Title: Chaetomium thermophilum Globin-sensor domain-containing protein (CTHT_0003760)

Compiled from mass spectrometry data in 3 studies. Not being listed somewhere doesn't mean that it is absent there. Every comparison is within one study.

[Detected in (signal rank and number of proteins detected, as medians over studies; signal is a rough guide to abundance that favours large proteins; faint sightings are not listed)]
- cultured cells [rank 110 of 5000 (1 study)]
- mycelium [rank 860 of 3700 (1 study)]

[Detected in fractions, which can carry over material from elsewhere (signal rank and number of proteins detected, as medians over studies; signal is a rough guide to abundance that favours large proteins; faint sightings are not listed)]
- cultured cells, high-molecular-weight SEC fractions [rank 310 of 3000 (1 study)]